Arabidopsis thaliana PER32, Peroxidase 32

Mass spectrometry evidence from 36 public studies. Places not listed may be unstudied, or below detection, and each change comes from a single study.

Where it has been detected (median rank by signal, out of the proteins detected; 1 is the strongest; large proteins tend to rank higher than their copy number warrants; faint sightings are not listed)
- root  rank 46 of 4800 (7 studies, 6 to 1200)
- seedling  rank 410 of 3800 (20 studies, middle half 250 to 840)
- whole plant  rank 530 of 4800 (4 studies, 210 to 6000)
- shoot  rank 650 of 4400 (5 studies, 250 to 1600)
- seedling (Arabidopsis thaliana with Actinacidiphila bryophytorum)  rank 540 of 2400 (1 study)
- seedling (Arabidopsis thaliana with Actinacidiphila cocklensis)  rank 580 of 2400 (1 study)
- leaf epidermis  rank 1800 of 3700 (1 study)
- leaf  rank 1800 of 2700 (2 studies, 1100 to 2500)
- leaf epidermis (Arabidopsis thaliana with Fusarium graminearum)  rank 2200 of 3600 (1 study)

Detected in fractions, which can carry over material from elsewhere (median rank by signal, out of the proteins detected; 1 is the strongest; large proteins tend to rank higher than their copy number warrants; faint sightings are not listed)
- hypocotyl, cytosol  rank 170 of 2900 (1 study)
- cotyledon, soluble fraction  rank 340 of 1800 (1 study)

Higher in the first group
- 90 min twilight vs 0 min twilight in wild type [rosettes of Arabidopsis thaliana Col-0 plants grown in 12 h light/12 h dark]: 2.9x (n=4)
- 24 h white light vs 0 h (etiolated) [whole seedlings of Arabidopsis thaliana Col-0 grown 3 days in the dark]: 1.9x (n=3)
- 48 h white light vs 0 h (etiolated) [whole seedlings of Arabidopsis thaliana Col-0 grown 3 days in the dark]: 3.5x (n=3)
- 72 h white light vs 0 h (etiolated) [whole seedlings of Arabidopsis thaliana Col-0 grown 3 days in the dark]: 3.9x (n=3)
- 96 h white light vs 0 h (etiolated) [whole seedlings of Arabidopsis thaliana Col-0 grown 3 days in the dark]: 4.2x (n=3)
- heterozygous uS10c deletion vs wild type [3-day-old Arabidopsis thaliana seedlings]: 1.6x (n=3)
- lincomycin vs untreated, in Col-0 [6-day-old Arabidopsis thaliana Col-0 seedlings]: 1.6x (n=3)

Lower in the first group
- proUBQ10::sfGFP-MfnG (OMY-producing) vs wild type [roots of 14-day-old Arabidopsis thaliana seedlings grown on MS Gelzan plates]: 2x (n=3)
- var1-1 mutant vs wild type, under cold stress at 12 °C [whole Arabidopsis thaliana plants]: 2.7x (n=3)
- proUBQ10::sfGFP-MfnG (OMY-producing) vs wild type [shoots of 14-day-old Arabidopsis thaliana seedlings grown on MS Gelzan plates]: 1.8x (n=3)
- nitrogen starvation vs control with nitrogen, in atg5 knockout [Arabidopsis thaliana plants]: 1.8x (n=4)
- nitrogen starvation vs control with nitrogen, in atg7 knockout [Arabidopsis thaliana plants]: 1.8x (n=4)
- nitrogen starvation vs control with nitrogen, in atg8 nine-gene mutant [Arabidopsis thaliana plants]: 1.6x (n=4)